**ERC2, ELKS/RAB6-interacting/CAST family member 2, Macaca fascicularis**

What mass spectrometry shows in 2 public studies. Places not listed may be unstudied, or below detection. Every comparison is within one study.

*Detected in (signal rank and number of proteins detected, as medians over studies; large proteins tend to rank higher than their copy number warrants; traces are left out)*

* cerebral cortex | no. 400 of 5300 (1 study)
* spinal cord | no. 2000 of 5200 (1 study)

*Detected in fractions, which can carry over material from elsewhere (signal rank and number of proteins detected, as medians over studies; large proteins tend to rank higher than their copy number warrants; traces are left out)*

* cerebral cortex, synaptosomes | no. 1200 of 7900 (1 study)